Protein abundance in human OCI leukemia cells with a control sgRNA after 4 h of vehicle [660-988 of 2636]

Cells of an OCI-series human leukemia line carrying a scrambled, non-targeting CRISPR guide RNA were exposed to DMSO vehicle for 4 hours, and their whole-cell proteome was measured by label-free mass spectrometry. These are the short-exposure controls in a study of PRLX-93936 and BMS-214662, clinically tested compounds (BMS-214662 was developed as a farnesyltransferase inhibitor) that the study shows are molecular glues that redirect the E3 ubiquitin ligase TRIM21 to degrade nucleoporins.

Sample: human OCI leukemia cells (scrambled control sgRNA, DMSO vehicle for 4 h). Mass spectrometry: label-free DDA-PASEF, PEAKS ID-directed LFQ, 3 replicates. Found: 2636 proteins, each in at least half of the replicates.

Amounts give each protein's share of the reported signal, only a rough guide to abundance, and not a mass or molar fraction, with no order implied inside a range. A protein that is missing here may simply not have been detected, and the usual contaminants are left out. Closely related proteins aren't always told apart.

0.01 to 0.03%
  AP2-associated protein kinase 1 (AAK1)
  3-ketoacyl-CoA thiolase, mitochondrial (ACAA2)
  Aconitate hydratase, mitochondrial (ACO2)
  Adenosine kinase (ADK)
  Mitochondrial inner membrane m-AAA protease component AFG3L2 (AFG3L2)
  Neuroblast differentiation-associated protein AHNAK (AHNAK)
  Apoptosis-inducing factor 1, mitochondrial (AIFM1)
  Fructose-bisphosphate aldolase C (ALDOC)
  Anillin (ANLN)
  Acidic leucine-rich nuclear phosphoprotein 32 family member E (ANP32E)
  Adenine phosphoribosyltransferase (APRT)
  Rho GTPase-activating protein 4 (ARHGAP4)
  Rho guanine nucleotide exchange factor 1 (ARHGEF1)
  Rho guanine nucleotide exchange factor 2 (ARHGEF2)
  ADP-ribosylation factor-like protein 8B (ARL8B)
  Beta-arrestin-1 (ARRB1)
  Ubiquitin-like-conjugating enzyme ATG3 (ATG3)
  ATP synthase F(1) complex subunit gamma, mitochondrial (ATP5F1C)
  V-type proton ATPase catalytic subunit A (ATP6V1A)
  V-type proton ATPase subunit B, brain isoform (ATP6V1B2)
  Ataxin-2-like protein (ATXN2L)
  Brain acid soluble protein 1 (BASP1)
  Pre-mRNA-splicing factor SPF27 (BCAS2)
  Ribosome biogenesis protein BMS1 homolog (BMS1)
  Protein BRICK1 (BRK1)
  Basigin (BSG)
  Caprin-1 (CAPRIN1)
  F-actin-capping protein subunit beta (CAPZB)
  Chromobox protein homolog 3 (CBX3)
  Cell cycle and apoptosis regulator protein 2 (CCAR2)
  Cell division control protein 42 homolog (CDC42)
  Protein CDV3 homolog (CDV3)
  CCAAT/enhancer-binding protein alpha (CEBPA)
  CCAAT/enhancer-binding protein zeta (CEBPZ)
  Putative inactive carboxylesterase 4 (CES1P1)
  Chromodomain-helicase-DNA-binding protein 4 (CHD4)
  Cysteine and histidine-rich domain-containing protein 1 (CHORDC1)
  Cytoskeleton-associated protein 2 (CKAP2)
  Cytoskeleton-associated protein 4 (CKAP4)
  Cytoskeleton-associated protein 5 (CKAP5)
  C-type lectin domain family 2 member B (CLEC2B)
  Clathrin light chain A (CLTA)
  Cytosolic non-specific dipeptidase (CNDP2)
  Calponin-2 (CNN2)
  Protein canopy homolog 2 (CNPY2)
  Coatomer subunit alpha (COPA)
  COP9 signalosome complex subunit 4 (COPS4)
  Coronin-1C (CORO1C)
  Copine-1 (CPNE1)
  Copine-3 (CPNE3)
  Cleavage and polyadenylation specificity factor subunit 7 (CPSF7)
  Citrate synthase, mitochondrial (CS)
  Cold shock domain-containing protein E1 (CSDE1)
  Spliceosome-associated protein CWC15 homolog (CWC15)
  CYFIP-related Rac1 interactor B (CYRIB)
  Small ribosomal subunit protein mS29 (DAP3)
  Probable ATP-dependent RNA helicase DDX17 (DDX17)
  ATP-dependent RNA helicase DDX19A (DDX19A)
  ATP-dependent RNA helicase DDX19B (DDX19B)
  ATP-dependent RNA helicase DDX24 (DDX24)
  ATP-dependent RNA helicase DDX50 (DDX50)
  Probable ATP-dependent RNA helicase DDX6 (DDX6)
  2,4-dienoyl-CoA reductase [(3E)-enoyl-CoA-producing], mitochondrial (DECR1)
  Protein DEK (DEK)
  ATP-dependent RNA helicase DHX15 (DHX15)
  DnaJ homolog subfamily C member 7 (DNAJC7)
  Dynamin-1-like protein (DNM1L)
  DNA (cytosine-5)-methyltransferase 1 (DNMT1)
  Developmentally-regulated GTP-binding protein 1 (DRG1)
  Thymidylate kinase (DTYMK)
  Cytoplasmic dynein 1 intermediate chain 2 (DYNC1I2)
  Dynein light chain 1, cytoplasmic (DYNLL1)
  EH domain-containing protein 1 (EHD1)
  Eukaryotic translation initiation factor 1A, X-chromosomal (EIF1AX)
  Eukaryotic translation initiation factor 1A, Y-chromosomal (EIF1AY)
  Interferon-induced, double-stranded RNA-activated protein kinase (EIF2AK2)
  Eukaryotic translation initiation factor 2 subunit 1 (EIF2S1)
  Eukaryotic translation initiation factor 3 subunit E (EIF3E)
  Eukaryotic translation initiation factor 3 subunit G (EIF3G)
  Eukaryotic translation initiation factor 3 subunit K (EIF3K)
  Eukaryotic translation initiation factor 3 subunit L (EIF3L)
  Eukaryotic translation initiation factor 3 subunit M (EIF3M)
  Eukaryotic translation initiation factor 4E (EIF4E)
  Eukaryotic translation initiation factor 4 gamma 2 (EIF4G2)
  Eukaryotic translation initiation factor 4H (EIF4H)
  ELAV-like protein 1 (ELAVL1)
  ETS-related transcription factor Elf-2 (ELF2)
  Erlin-1 (ERLIN1)
  Eukaryotic peptide chain release factor subunit 1 (ETF1)
  Protein FAM107B (FAM107B)
  Protein FAM50A (FAM50A)
  Protein FAM98A (FAM98A)
  Four and a half LIM domains protein 3 (FHL3)
  Peptidyl-prolyl cis-trans isomerase FKBP3 (FKBP3)
  Filamin-B (FLNB)
  pre-rRNA 2'-O-ribose RNA methyltransferase FTSJ3 (FTSJ3)
  Far upstream element-binding protein 1 (FUBP1)
  Far upstream element-binding protein 3 (FUBP3)
  RNA-binding protein FXR1 (FXR1)
  Ras GTPase-activating protein-binding protein 1 (G3BP1)
  Polypeptide N-acetylgalactosaminyltransferase 2 (GALNT2)
  Neutral alpha-glucosidase AB (GANAB)
  Stalled ribosome sensor GCN1 (GCN1)
  GRB10-interacting GYF protein 2 (GIGYF2)
  Glutamine synthetase (GLUL)
  Guanine nucleotide-binding protein G(I)/G(S)/G(O) subunit gamma-5 (GNG5)
  Guanine nucleotide-binding protein-like 3 (GNL3)
  N-acetylglucosamine-6-sulfatase (GNS)
  Glycerol-3-phosphate dehydrogenase, mitochondrial (GPD2)
  General transcription factor II-I (GTF2I)
  GTP-binding protein 4 (GTPBP4)
  Very-long-chain (3R)-3-hydroxyacyl-CoA dehydratase 3 (HACD3)
  Host cell factor 1 (HCFC1)
  Hepatoma-derived growth factor (HDGF)
  Heme-binding protein 2 (HEBP2)
  Beta-hexosaminidase subunit beta (HEXB)
  Adenosine 5'-monophosphoramidase HINT1 (HINT1)
  High mobility group protein B3 (HMGB3)
  Heterogeneous nuclear ribonucleoprotein C-like 2 (HNRNPCL2)
  Heterogeneous nuclear ribonucleoprotein C-like 4 (HNRNPCL4)
  Heterogeneous nuclear ribonucleoprotein H (HNRNPH1)
  Hypoxanthine-guanine phosphoribosyltransferase (HPRT1)
  HCLS1-binding protein 3 (HS1BP3)
  3-hydroxyacyl-CoA dehydrogenase type-2 (HSD17B10)
  Heat shock 70 kDa protein 1-like (HSPA1L)
  E3 ubiquitin-protein ligase HUWE1 (HUWE1)
  Isoleucine--tRNA ligase, cytoplasmic (IARS1)
  Isoleucine--tRNA ligase, mitochondrial (IARS2)
  Isocitrate dehydrogenase [NAD] subunit alpha, mitochondrial (IDH3A)
  Gamma-interferon-inducible protein 16 (IFI16)
  Insulin-like growth factor 2 mRNA-binding protein 3 (IGF2BP3)
  Cation-independent mannose-6-phosphate receptor (IGF2R)
  Interleukin enhancer-binding factor 3 (ILF3)
  Inosine-5'-monophosphate dehydrogenase 1 (IMPDH1)
  Importin-5 (IPO5)
  Interferon regulatory factor 2-binding protein 2 (IRF2BP2)
  Integrin beta-2 (ITGB2)
  Jupiter microtubule associated homolog 1 (JPT1)
  Kinesin-like protein KIF11 (KIF11)
  Chromosome-associated kinesin KIF4B (KIF4B)
  Delta(14)-sterol reductase LBR (LBR)
  Mitochondrial proton/calcium exchanger protein (LETM1)
  DNA ligase 1 (LIG1)
  Lamin-B2 (LMNB2)
  Lon protease homolog, mitochondrial (LONP1)
  Leucine-rich repeat-containing protein 40 (LRRC40)
  Protein LSM12 (LSM12)
  Leukotriene A-4 hydrolase (LTA4H)
  Luc7-like protein 3 (LUC7L3)
  Cell growth-regulating nucleolar protein (LYAR)
  Microtubule-actin cross-linking factor 1, isoforms 1/2/3/4/5 (MACF1)
  MAP7 domain-containing protein 1 (MAP7D1)
  MAP kinase-activated protein kinase 3 (MAPKAPK3)
  S-adenosylmethionine synthase isoform type-1 (MAT1A)
  NAD-dependent malic enzyme, mitochondrial (ME2)
  MORF4 family-associated protein 1 (MRFAP1)
  Large ribosomal subunit protein bL12m (MRPL12)
  mRNA turnover protein 4 homolog (MRTO4)
  DNA mismatch repair protein Msh2 (MSH2)
  Metallothionein-1X (MT1X)
  Metallothionein-2 (MT2A)
  Myotrophin (MTPN)
  Myosin-11 (MYH11)
  Myosin light polypeptide 6 (MYL6)
  N-alpha-acetyltransferase 15, NatA auxiliary subunit (NAA15)
  Nicotinamide phosphoribosyltransferase (NAMPT)
  Alpha-soluble NSF attachment protein (NAPA)
  Asparagine--tRNA ligase, cytoplasmic (NARS1)
  Condensin complex subunit 2 (NCAPH)
  NADH dehydrogenase [ubiquinone] 1 beta subcomplex subunit 10 (NDUFB10)
  Ubiquitin-like protein NEDD8 (NEDD8)
  NF-kappa-B-repressing factor (NKRF)
  Putative nucleoside diphosphate kinase (NME2P1)
  Glycylpeptide N-tetradecanoyltransferase 1 (NMT1)
  Nucleolar complex protein 2 homolog (NOC2L)
  Nucleolar protein 14 (NOP14)
  Puromycin-sensitive aminopeptidase (NPEPPS)
  Vesicle-fusing ATPase (NSF)
  NSFL1 cofactor p47 (NSFL1C)
  Nuclear pore complex protein Nup153 (NUP153)
  Nuclear pore complex protein Nup214 (NUP214)
  Nuclear valosin-containing protein-like (NVL)
  Ubiquitin thioesterase OTUB1 (OTUB1)
  Polyadenylate-binding protein 4 (PABPC4)
  Serine/threonine-protein kinase PAK 2 (PAK2)
  Poly(rC)-binding protein 2 (PCBP2)
  PCNA-associated factor (PCLAF)
  Pericentriolar material 1 protein (PCM1)
  Protein-L-isoaspartate(D-aspartate) O-methyltransferase (PCMT1)
  28 kDa heat- and acid-stable phosphoprotein (PDAP1)
  Pyridoxal kinase (PDXK)
  Prefoldin subunit 5 (PFDN5)
  6-phosphogluconolactonase (PGLS)
  Phosphoglucomutase-1 (PGM1)
  Phosphopentomutase (PGM2)
  PHD finger-like domain-containing protein 5A (PHF5A)
  PHD finger protein 6 (PHF6)
  Peptidyl-prolyl cis-trans isomerase NIMA-interacting 1 (PIN1)
  Presequence protease, mitochondrial (PITRM1)
  Mitochondrial-processing peptidase subunit alpha (PMPCA)
  Phosphomevalonate kinase (PMVK)
  DNA polymerase delta catalytic subunit (POLD1)
  DNA polymerase epsilon subunit 3 (POLE3)
  Suppressor of SWI4 1 homolog (PPAN)
  Peptidyl-prolyl cis-trans isomerase G (PPIG)
  Peptidyl-prolyl cis-trans isomerase-like 1 (PPIL1)
  Serine/threonine-protein phosphatase 4 catalytic subunit (PPP4C)
  Serine/threonine-protein phosphatase 4 regulatory subunit 2 (PPP4R2)
  Serine/threonine-protein phosphatase 6 catalytic subunit (PPP6C)
  Peroxiredoxin-6 (PRDX6)
  U4/U6 small nuclear ribonucleoprotein Prp3 (PRPF3)
  Pre-mRNA-processing factor 40 homolog A (PRPF40A)
  Protein PRRC2A (PRRC2A)
  Phosphoserine aminotransferase (PSAT1)
  Proteasome subunit alpha type-3 (PSMA3)
  Proteasome subunit beta type-7 (PSMB7)
  26S proteasome regulatory subunit 4 (PSMC1)
  26S proteasome regulatory subunit 6B (PSMC4)
  26S proteasome non-ATPase regulatory subunit 10 (PSMD10)
  26S proteasome non-ATPase regulatory subunit 3 (PSMD3)
  26S proteasome non-ATPase regulatory subunit 6 (PSMD6)
  26S proteasome non-ATPase regulatory subunit 9 (PSMD9)
  Proteasome assembly chaperone 1 (PSMG1)
  Peptidyl-tRNA hydrolase 2, mitochondrial (PTRH2)
  PX domain-containing protein kinase-like protein (PXK)
  Glycogen phosphorylase, brain form (PYGB)
  Glutamine--tRNA ligase (QARS1)
  Ras-related protein Rab-14 (RAB14)
  Ras-related protein Rab-1A (RAB1A)
  Ras-related protein Rab-8A (RAB8A)
  Double-strand-break repair protein rad21 homolog (RAD21)
  UV excision repair protein RAD23 homolog B (RAD23B)
  mRNA export factor RAE1 (RAE1)
  RNA-binding Raly-like protein (RALYL)
  Histone-binding protein RBBP4 (RBBP4)
  RNA-binding protein 14 (RBM14)
  RNA-binding protein 25 (RBM25)
  RNA-binding protein 26 (RBM26)
  RNA-binding protein 28 (RBM28)
  ATP-dependent DNA helicase Q1 (RECQL)
  Replication factor C subunit 3 (RFC3)
  Replication factor C subunit 4 (RFC4)
  RanBP2-like and GRIP domain-containing protein 3 (RGPD3)
  Telomere-associated protein RIF1 (RIF1)
  Ribonuclease T2 (RNASET2)
  E3 ubiquitin-protein ligase BRE1A (RNF20)
  E3 ubiquitin-protein ligase BRE1B (RNF40)
  RNA-binding protein RO60 (RO60)
  Rho-associated protein kinase 2 (ROCK2)
  Replication protein A 14 kDa subunit (RPA3)
  Large ribosomal subunit protein uL11 (RPL12)
  Large ribosomal subunit protein uL14 (RPL23)
  Small ribosomal subunit protein eS26 (RPS26)
  Putative ribosomal protein eS26-like (RPS26P11)
  Ribosomal protein eS27-like (RPS27L)
  Ribonucleoside-diphosphate reductase subunit M2 (RRM2)
  RNA transcription, translation and transport factor protein (RTRAF)
  Serine--tRNA ligase, cytoplasmic (SARS1)
  Ribosome maturation protein SBDS (SBDS)
  Protein SEC13 homolog (SEC13)
  Septin-7 (SEPTIN7)
  Splicing factor 3A subunit 1 (SF3A1)
  Splicing factor 3A subunit 2 (SF3A2)
  Small glutamine-rich tetratricopeptide repeat-containing protein alpha (SGTA)
  STE20-like serine/threonine-protein kinase (SLK)
  Small acidic protein (SMAP)
  SWI/SNF-related matrix-associated actin-dependent regulator of chromatin subfamily A member 5 (SMARCA5)
  Spermine synthase (SMS)
  U5 small nuclear ribonucleoprotein 40 kDa protein (SNRNP40)
  U1 small nuclear ribonucleoprotein C (SNRPC)
  Sorting nexin-1 (SNX1)
  Sorting nexin-12 (SNX12)
  Sorting nexin-2 (SNX2)
  Protein SON (SON)
  Nuclear autoantigen Sp-100 (SP100)
  Spectrin alpha chain, non-erythrocytic 1 (SPTAN1)
  Spermidine synthase (SRM)
  Signal recognition particle subunit SRP68 (SRP68)
  Signal recognition particle subunit SRP72 (SRP72)
  Serine/arginine repetitive matrix protein 1 (SRRM1)
  Serine/arginine-rich splicing factor 1 (SRSF1)
  Translocon-associated protein subunit gamma (SSR3)
  Putative protein FAM10A5 (ST13P5)
  Serine/threonine-protein kinase 10 (STK10)
  Serine/threonine-protein kinase 26 (STK26)
  Stomatin-like protein 2, mitochondrial (STOML2)
  Succinate--CoA ligase [ADP-forming] subunit beta, mitochondrial (SUCLA2)
  Switch-associated protein 70 (SWAP70)
  Tyrosine-protein kinase SYK (SYK)
  Transcription initiation factor TFIID subunit 8 (TAF8)
  Threonine--tRNA ligase 1, cytoplasmic (TARS1)
  Tubulin-specific chaperone A (TBCA)
  Treacle protein (TCOF1)
  Protein TFG (TFG)
  Mitochondrial import inner membrane translocase subunit Tim10 (TIMM10)
  Mitochondrial import inner membrane translocase subunit TIM44 (TIMM44)
  Translation machinery-associated protein 7 (TMA7)
  Lamina-associated polypeptide 2, isoforms beta/gamma (TMPO)
  Thioredoxin-related transmembrane protein 1 (TMX1)
  Translin-associated protein X (TSNAX)
  Tetratricopeptide repeat protein 1 (TTC1)
  Tetratricopeptide repeat protein 4 (TTC4)
  Thioredoxin domain-containing protein 12 (TXNDC12)
  Thioredoxin domain-containing protein 17 (TXNDC17)
  Thioredoxin domain-containing protein 9 (TXNDC9)
  Thioredoxin-like protein 1 (TXNL1)
  SUMO-activating enzyme subunit 2 (UBA2)
  Ubiquitin-conjugating enzyme E2 L5 (UBE2L5)
  Ubiquitin-conjugating enzyme E2 variant 1 (UBE2V1)
  Ubiquitin-like protein 5 (UBL5)
  Ubiquitin carboxyl-terminal hydrolase isozyme L5 (UCHL5)
  E3 ubiquitin-protein ligase UHRF1 (UHRF1)
  Protein unc-45 homolog A (UNC45A)
  Regulator of nonsense transcripts 1 (UPF1)
  Ubiquitin carboxyl-terminal hydrolase 15 (USP15)
  Ubiquitin carboxyl-terminal hydrolase 7 (USP7)
  Synaptic vesicle membrane protein VAT-1 homolog (VAT1)
  Non-selective voltage-gated ion channel VDAC2 (VDAC2)
  Non-selective voltage-gated ion channel VDAC3 (VDAC3)
  Serine/threonine-protein kinase VRK1 (VRK1)
  WD repeat-containing protein 18 (WDR18)
  Xaa-Pro aminopeptidase 1 (XPNPEP1)
  Exportin-1 (XPO1)
  Exportin-5 (XPO5)
  Transcriptional repressor protein YY1 (YY1)
  Zinc finger CCCH domain-containing protein 15 (ZC3H15)
  Zinc finger CCCH-type antiviral protein 1 (ZC3HAV1)
  Zinc finger RNA-binding protein (ZFR)
  Zinc finger protein 638 (ZNF638)